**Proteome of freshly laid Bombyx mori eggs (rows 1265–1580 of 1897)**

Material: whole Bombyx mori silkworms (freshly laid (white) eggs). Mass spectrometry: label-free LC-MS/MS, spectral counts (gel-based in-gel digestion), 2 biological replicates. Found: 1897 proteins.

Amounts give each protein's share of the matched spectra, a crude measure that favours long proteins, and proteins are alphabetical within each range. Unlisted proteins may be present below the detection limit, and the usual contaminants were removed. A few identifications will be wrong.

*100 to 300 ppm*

| gene or accession | protein |
| --- | --- |
| 100101160 | Translocon-associated protein subunit gamma |
| 100101178 | Sm protein F |
| 100101202 | acetyl-CoA C-acetyltransferase |
| 100101216 | RNA helicase |
| 100126553 | Serpin-6 |
| 100134922 | Cytochrome b5 |
| 100145908 | Kinesin-like protein 14A |
| 100270778 | Venom dipeptidyl peptidase 4 |
| 100271726 | Oxidation resistance protein 1 |
| 100499494 | DRBM domain-containing protein |
| 100500932 | Putative inorganic phosphate cotransporter |
| 100579140 | protein-tyrosine-phosphatase |
| 101735712 | Replication factor C subunit 3 |
| 101736581 | FUN14 domain-containing protein 1 |
| 101739355 | Importin subunit alpha |
| 101740023 | Lambda-crystallin-like protein |
| 101740712 | protein-serine/threonine phosphatase |
| 101741482 | Guanine nucleotide-binding protein subunit beta-like protein 1 |
| 101741544 | Myotrophin |
| 101741766 | Immunoglobulin-binding protein 1 |
| 101741812 | Flap endonuclease 1 |
| 101741915 | Vacuolar ATP synthase subunit S1 |
| 101742242 | Histone chaperone asf1 |
| 101742273 | Proteasome assembly chaperone 2 |
| 101742545 | Ubiquitin-protein ligase E3A |
| 101742869 | WD repeat-containing protein 92 |
| 101742996 | 3-dehydrosphinganine reductase |
| 101743256 | Electron transfer flavoprotein-ubiquinone oxidoreductase |
| 101743389 | DBC1/CARP1 catalytically inactive NUDIX hydrolase domain-containing protein |
| 101744476 | COP9 signalosome complex subunit 8 |
| 101744530 | Acyl-coenzyme A oxidase |
| 101744646 | AP complex subunit sigma |
| 101744675 | Acyl-coenzyme A oxidase |
| 101744776 | Mesencephalic astrocyte-derived neurotrophic factor homolog |
| 101744798 | Chromatin-remodeling complex ATPase chain Iswi |
| 101745104 | dipeptidase E |
| 101745380 | Dol-P-Glc:Glc(2)Man(9)GlcNAc(2)-PP-Dol alpha-1,2-glucosyltransferase |
| 101746460 | Glucosamine-6-phosphate isomerase |
| 692620 | Chemosensory protein 8 |
| 692631 | glutathione transferase |
| 692901 | Ras-related GTP-binding protein 4b |
| 692938 | Autophagy related protein Atg8 |
| 692981 | Mitochondrial thioredoxin 2 |
| 692982 | E2 ubiquitin-conjugating enzyme |
| 693105 | isopentenyl-diphosphate Delta-isomerase |
| 693110 | SURF1-like protein |
| 732862 | Translocon-associated protein subunit beta |
| 732888 | Cleavage and polyadenylation specificity factor subunit 5 |
| 732893 | Elongation factor Ts, mitochondrial |
| 732900 | Complex I-49kD |
| 732903 | Ran-specific GTPase-activating protein |
| 733023 | Replication factor C4 |
| 733041 | peptidylprolyl isomerase |
| 733043 | Inosine triphosphate pyrophosphatase |
| 733105 | Eukaryotic translation initiation factor 6 |
| 778517 | ATP synthase F(0) complex subunit e, mitochondrial |
| A0A8R1TBE8 | Eukaryotic translation initiation factor 3 subunit F |
| A0A8R1WHK4 | LanC-like protein 3 homolog |
| A0A8R1WHR0 | Delta(3,5)-Delta(2,4)-dienoyl-CoA isomerase, mitochondrial |
| A0A8R1WKN9 | Phospholipid/glycerol acyltransferase domain-containing protein |
| A0A8R1WKS8 | Transducin beta-like protein 2 |
| A0A8R1WL64 | Enoyl-CoA hydratase domain-containing protein 3, mitochondrial |
| A0A8R1WLR5 | UBA domain-containing protein |
| A0A8R1WLV0 | RB1-inducible coiled-coil protein 1 |
| A0A8R1WMZ9 | CRAL-TRIO domain-containing protein |
| A0A8R1WN02 | Charged multivesicular body protein 5 |
| A0A8R1WN11 | Rhodanese domain-containing protein |
| A0A8R1WPD6 | Importin N-terminal domain-containing protein |
| A0A8R1WPT2 | Uncharacterized protein |
| A0A8R2AFN3 | Partitioning defective protein 6 |
| A0A8R2AG89 | Alpha-2-macroglobulin receptor-associated protein |
| A0A8R2AI27 | Nuclear pore complex protein Nup85 |
| A0A8R2AIL7 | beta-N-acetylhexosaminidase |
| A0A8R2AJT1 | Uncharacterized protein |
| A0A8R2AKY5 | Serine/threonine-protein kinase RIO3 |
| A0A8R2ALP7 | G-protein coupled receptors family 2 profile 2 domain-containing protein |
| A0A8R2ALV0 | Persulfide dioxygenase ETHE1, mitochondrial |
| A0A8R2AMN2 | Golgi to ER traffic protein 4-like protein |
| A0A8R2AMR5 | Translin-associated protein X |
| A0A8R2AN44 | PIH1 domain-containing protein 1 |
| A0A8R2AUX7 | TRAF-type domain-containing protein |
| A0A8R2C5S0 | AMP deaminase |
| A0A8R2C717 | RanBD1 domain-containing protein |
| A0A8R2C7Q5 | Elongation factor-like 1 |
| A0A8R2C8N0 | Ubiquinone biosynthesis protein |
| A0A8R2C904 | Target of rapamycin complex subunit lst8 |
| A0A8R2C9Q8 | GRAM domain-containing protein |
| A0A8R2CA81 | Protein sel-1 homolog 1 |
| A0A8R2DL90 | Uncharacterized protein |
| A0A8R2DLJ9 | Multidrug resistance-associated protein 4-like |
| A0A8R2DNF3 | NADH dehydrogenase [ubiquinone] flavoprotein 1, mitochondrial |
| A0A8R2DQX1 | Actin-related protein 2 |
| A0A8R2GAR9 | non-specific serine/threonine protein kinase |
| A0A8R2GBP0 | SH3 domain-containing protein |
| A0A8R2GCL8 | Luc7-like protein 3 |
| A0A8R2GD22 | PSI domain-containing protein |
| A0A8R2GDF4 | Ketoreductase domain-containing protein |
| A0A8R2HM88 | DUF3456 domain-containing protein |
| A0A8R2HPW5 | Fasciclin-3 |
| A0A8R2HUN2 | PPPDE domain-containing protein |
| A0A8R2LUZ1 | Trafficking protein particle complex subunit 8 |
| A0A8R2LW80 | Uncharacterized protein |
| A0A8R2LWA4 | Kinesin motor domain-containing protein |
| A0A8R2LWU2 | Elongator complex protein 2 |
| A0A8R2LY47 | HTH La-type RNA-binding domain-containing protein |
| A0A8R2M164 | RING-type domain-containing protein |
| A0A8R2M1X2 | SMP-LTD domain-containing protein |
| A0A8R2M6A1 | 1-phosphatidylinositol-5-phosphate 4-kinase |
| A0A8R2M6E9 | Ku domain-containing protein |
| A0A8R2M7R3 | Importin N-terminal domain-containing protein |
| A0A8R2MC43 | Transcription elongation factor SPT5 |
| A0A8R2QWL4 | Phosphatidylinositol 4-kinase type 2 |
| A0A8R2QX23 | Protein CDV3 homolog |
| A0A8R2QY22 | GDP-L-fucose synthase |
| A0A8R2QYG4 | CDP-diacylglycerol--inositol 3-phosphatidyltransferase |
| A0A8R2QYI5 | Uncharacterized protein |
| A0A8R2QYS1 | trypsin |
| A0A8R2QYU6 | apyrase |
| A0A8R2R021 | Spectrin beta chain |
| A0A8R2R282 | Lipase domain-containing protein |
| A0A8R2R2D8 | RRM domain-containing protein |
| A0A8R2R2J8 | Brain tumor protein |
| A0A8R2R4C3 | Polysaccharide biosynthesis domain-containing protein |
| A0A8R2R4Q5 | Ribose-phosphate pyrophosphokinase N-terminal domain-containing protein |
| A0A8R2R520 | Acylphosphatase |
| A0A8R2R608 | Uncharacterized protein |
| A0A8R2R614 | Protein BCCIP homolog |
| A0A8R2R6B3 | cysteine desulfurase |
| A0A8R2R9W8 | Kinesin-like protein |
| A0A8R2RAU9 | BEN domain-containing protein |
| B9VJ80 | Ubiquitin-like modifier-activating enzyme 5 |
| BmMCSC | Calcium-binding mitochondrial carrier protein |
| CAT | Catalase |
| cytc | Mitochondrial cytochrome c |
| DNAJ9 | DNAJ9 |
| eIF3-S4 | Eukaryotic translation initiation factor 3 subunit G |
| EPP | Ecdysteroid-phosphate phosphatase |
| FPPS1_Bm | Farnesyl pyrophosphate synthase |
| IHoP | Homeostasis protein |
| mael | Maelstrom |
| MPPD_Bm | Diphosphomevalonate decarboxylase |
| NDC80 | Outer kinetochore Ndc80 |
| PAH | phenylalanine 4-monooxygenase |
| PLCb1 | 1-phosphatidylinositol 4,5-bisphosphate phosphodiesterase |
| Q1HPW7 | Coactosin-like protein |
| Q1HQ15 | Small nuclear ribonucleoprotein G |
| RpL37 | Ribosomal protein L37 |
| RpP1 | Large ribosomal subunit protein P1 |
| SFRS6 | Splicing factor arginine/serine-rich 6 |
| TOP2 | DNA topoisomerase 2 |

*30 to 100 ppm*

| id | protein |
| --- | --- |
| 100101154 | Ecdysteroid-regulated 16 kDa protein |
| 100101168 | Ociad protein isoform 1 |
| 100101210 | cAMP-dependent protein kinase |
| 100126870 | cAMP-dependent protein kinase type II regulatory subunit |
| 101735445 | Uncharacterized protein |
| 101735523 | non-specific serine/threonine protein kinase |
| 101735771 | THAP4-like heme-binding domain-containing protein |
| 101736707 | Cuticle protein |
| 101736850 | Synaptobrevin homolog YKT6 |
| 101737303 | Dolichyl-diphosphooligosaccharide--protein glycosyltransferase subunit DAD1 |
| 101737445 | Trafficking protein particle complex subunit 11 domain-containing protein |
| 101737921 | VMP25 |
| 101738436 | TOG domain-containing protein |
| 101739044 | Uncharacterized protein |
| 101740021 | Chitin-binding type-2 domain-containing protein |
| 101740730 | Scavenger receptor class B member 1 |
| 101741323 | Actin-like protein 6A |
| 101741756 | TNase-like domain-containing protein |
| 101741815 | Leucine-rich repeat-containing protein 57 |
| 101742472 | Uncharacterized protein |
| 101742921 | Ras-related GTP-binding protein A |
| 101743580 | Lactoylglutathione lyase |
| 101744663 | Small nuclear ribonucleoprotein Sm D3 |
| 101745355 | Probable methylthioribulose-1-phosphate dehydratase |
| 101745703 | Uncharacterized protein |
| 101745828 | BTB domain-containing protein |
| 101746049 | AB hydrolase-1 domain-containing protein |
| 101746178 | PCI domain-containing protein |
| 101746621 | DnaJ homolog subfamily C member 2 |
| 101746633 | TBC1 domain family member 15 |
| 101746972 | Host cell factor Kelch-repeats domain-containing protein |
| 692764 | Cdc2-related kinase |
| 692785 | RRM domain-containing protein |
| 692879 | Endoplasmic reticulum transmembrane protein |
| 692906 | Signal peptidase complex subunit 2 |
| 692931 | Chromatin modifying protein 1b |
| 692944 | Homocysteine S-methyltransferase |
| 692956 | Nucleoplasmin isoform 2 |
| 693016 | p50 protein |
| 693095 | COP9 signalosome complex subunit 6 |
| 732895 | Heme oxygenase |
| 732904 | Small nuclear ribonucleoprotein E |
| 732934 | ATP synthase subunit g |
| 732987 | V-type proton ATPase subunit F |
| 733078 | RRM domain-containing protein |
| 733081 | Translation initiation factor eIF2B subunit alpha |
| 733097 | S-adenosylmethionine synthase |
| 733101 | Microtubule-associated protein 1 light chain 3 |
| 733123 | NADH-ubiquinone reductase |
| 733134 | Pyruvate dehydrogenase E1 component subunit beta |
| 778510 | Uncharacterized protein |
| 778527 | ATP synthase F1 subunit epsilon |
| A0A8R1WGT8 | Nucleoporin Nup43 |
| A0A8R1WGV8 | F-box domain-containing protein |
| A0A8R1WHX6 | Pleckstrin homology domain-containing family F member 2 |
| A0A8R1WI02 | Tumor susceptibility gene 101 protein |
| A0A8R1WI06 | Carboxylesterase type B domain-containing protein |
| A0A8R1WI33 | Deltamethrin resistance protein prag01 domain-containing protein |
| A0A8R1WIH0 | Protein RER1 |
| A0A8R1WIM9 | Poor Imd response upon knock-in |
| A0A8R1WIY8 | Nuclear cap-binding protein subunit 1 |
| A0A8R1WJ31 | Serine/threonine-protein phosphatase |
| A0A8R1WJG5 | LIM zinc-binding domain-containing protein |
| A0A8R1WKI1 | Translation initiation factor eIF2B subunit epsilon |
| A0A8R1WKQ2 | Protein THEM6 |
| A0A8R1WLH5 | Mitochondrial-processing peptidase subunit alpha |
| A0A8R1WLV4 | Syntaxin-18 |
| A0A8R1WMA7 | Uncharacterized protein |
| A0A8R1WNA8 | Alanine--glyoxylate aminotransferase 2, mitochondrial |
| A0A8R2AGD4 | Ku domain-containing protein |
| A0A8R2AGF2 | Methylosome protein 50 |
| A0A8R2AHB3 | ADP-ribosylation factor-like protein 2 |
| A0A8R2AIB5 | Purple acid phosphatase |
| A0A8R2AJT8 | Vesicle-trafficking protein SEC22b-B |
| A0A8R2AJU5 | Inositol-1-monophosphatase |
| A0A8R2AK55 | Centrosomin N-terminal motif 1 domain-containing protein |
| A0A8R2AKM8 | Uncharacterized protein |
| A0A8R2AKS2 | Division abnormally delayed protein |
| A0A8R2AKW3 | Tubulin gamma chain |
| A0A8R2AL08 | Lipocalin/cytosolic fatty-acid binding domain-containing protein |
| A0A8R2ALC6 | Translocon-associated protein subunit delta |
| A0A8R2AMC1 | VWFC domain-containing protein |
| A0A8R2AMY6 | Venom dipeptidyl peptidase 4 |
| A0A8R2AMZ9 | GST C-terminal domain-containing protein |
| A0A8R2AN09 | Actin-related protein 10 |
| A0A8R2AN20 | Protein mahjong |
| A0A8R2AN80 | Transmembrane protein 53 |
| A0A8R2ANG6 | Pseudouridine-5'-phosphatase |
| A0A8R2AP65 | Protein odr-4 homolog |
| A0A8R2APH0 | RRM domain-containing protein |
| A0A8R2APH5 | Guanine deaminase |
| A0A8R2APL5 | Zinc finger protein on ecdysone puffs |
| A0A8R2AQ32 | Coiled-coil domain-containing protein 43 |
| A0A8R2AQ65 | Acyl-coenzyme A oxidase |
| A0A8R2AQB2 | U6 snRNA-associated Sm-like protein LSm6 |
| A0A8R2AQF0 | Alcohol dehydrogenase |
| A0A8R2AQG2 | Unconventional prefoldin RPB5 interactor |
| A0A8R2AQH2 | Dehydrogenase/reductase SDR family member 4 |
| A0A8R2ARA2 | MICOS complex subunit |
| A0A8R2ATA7 | cAMP-regulated phosphoprotein 19 |
| A0A8R2ATV6 | Histone deacetylase |
| A0A8R2C5W3 | Meiosis regulator and mRNA stability factor 1 |
| A0A8R2C873 | J domain-containing protein |
| A0A8R2C9S6 | CCR4-NOT transcription complex subunit 1 |
| A0A8R2CA14 | Proline dehydrogenase |
| A0A8R2DLB2 | Uncharacterized protein |
| A0A8R2DNY0 | EndoU domain-containing protein |
| A0A8R2DPL8 | dihydrolipoyllysine-residue acetyltransferase |
| A0A8R2GC48 | Vesicle transport protein |
| A0A8R2GCI9 | Protein windpipe |
| A0A8R2GD17 | Major facilitator superfamily (MFS) profile domain-containing protein |
| A0A8R2HN63 | DZF domain-containing protein |
| A0A8R2HNV2 | Rab3 GTPase-activating protein catalytic subunit |
| A0A8R2HPM6 | Uncharacterized protein |
| A0A8R2HRJ2 | Ubiquitin-like domain-containing protein |
| A0A8R2LUS9 | gamma-glutamylcyclotransferase |
| A0A8R2LXB7 | Endophilin-A |
| A0A8R2LXC6 | PPM-type phosphatase domain-containing protein |
| A0A8R2LYC2 | SEC7 domain-containing protein |
| A0A8R2M0M0 | AP-3 complex subunit delta |
| A0A8R2M2V6 | UBC core domain-containing protein |
| A0A8R2M326 | Large ribosomal subunit protein mL44 |
| A0A8R2M4V6 | NAD(+) kinase |
| A0A8R2M5E1 | Signal recognition particle subunit SRP72 |
| A0A8R2M7W1 | Vesicle-fusing ATPase |
| A0A8R2QRB3 | Zinc transporter 2-like |
| A0A8R2QS21 | Nucleolar protein 10 |
| A0A8R2QSQ1 | Serrate RNA effector molecule homolog |
| A0A8R2QUP1 | Signal transducing adapter molecule 1 |
| A0A8R2QWV3 | Alpha-mannosidase |
| A0A8R2QWZ4 | Protein phosphatase methylesterase 1 |
| A0A8R2QX25 | ABC-type glutathione-S-conjugate transporter |
| A0A8R2QYC9 | ATP-binding cassette sub-family F member 3 |
| A0A8R2QYD0 | Coronin |
| A0A8R2QZU2 | alpha-1,2-Mannosidase |
| A0A8R2R154 | Secretory carrier-associated membrane protein |
| A0A8R2R2Y6 | C-CAP/cofactor C-like domain-containing protein |
| A0A8R2R323 | Vacuolar protein sorting-associated protein 45 |
| A0A8R2R3N0 | Damage-control phosphatase ARMT1 |
| A0A8R2R443 | Fibrohexamerin-like |
| A0A8R2R5F2 | ABC1 atypical kinase-like domain-containing protein |
| A0A8R2R6G3 | EF-hand domain-containing protein |
| A0A8R2R8Z7 | F-box domain-containing protein |
| A0A8R2R963 | Cadherin domain-containing protein |
| A0A8R2RA17 | Sulfhydryl oxidase |
| BmRPA3 | Replication protein A small subunit |
| CDK2 | cyclin-dependent kinase |
| COPZ | Coatomer subunit zeta |
| CPG31 | Putative cuticle protein CPG31 |
| CPG41 | Putative cuticle protein CPG41 |
| CSP11 | Chemosensory protein 7 |
| FaMeT6-2 | Farnesoic acid O-methyltransferase |
| JHEH | Juvenile hormone epoxide hydrolase |
| KATNA1 | Katanin p60 ATPase-containing subunit A1 |
| MEK | mitogen-activated protein kinase kinase |
| P13532 | Chorion protein ERB.1 |
| Q0ZB73 | Eukaryotic translation initiation factor 3 subunit J |
| Q1HPT2 | Actin-related protein 2/3 complex subunit 4 |
| Q1HPV3 | Serine/threonine-protein phosphatase |
| Q1HQA9 | Transmembrane trafficking protein |
| Q95P97 | Bombyrin |
| S11 | Small ribosomal subunit protein uS17 |
| SPC25 | Kinetochore protein SPC25 |
| Spr | Sepiapterin reductase |
| SRP9 | Signal recognition particle 9 kDa protein |
| UBI2 | Ubiquitin-ribosomal protein eS31 fusion protein |